Title: Chlamydomonas reinhardtii RPS15 (Ribosomal protein S15) [A8J493]

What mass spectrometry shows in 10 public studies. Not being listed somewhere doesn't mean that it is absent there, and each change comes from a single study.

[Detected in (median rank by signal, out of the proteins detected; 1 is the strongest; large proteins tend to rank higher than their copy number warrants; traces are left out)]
- cultured cells	#320 of 1900 (10 studies, middle half 190 to 400)

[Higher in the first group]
- 0.2 M NaCl for 18 h vs time-matched control without added NaCl [cultures of Chlamydomonas reinhardtii low-starch strain CC-4325 sta1-1 grown in TAP medium]: 1.3x (n=2)

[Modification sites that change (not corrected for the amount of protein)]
- S69 phosphorylation (CHLRE_08g360900v5): high light for 24 h vs normal light [Chlamydomonas reinhardtii cells grown photoautotrophically in TP medium (strains CC-124, CC-125 and CC-4375 IFT46::YFP)]: 2.3x lower (n=12)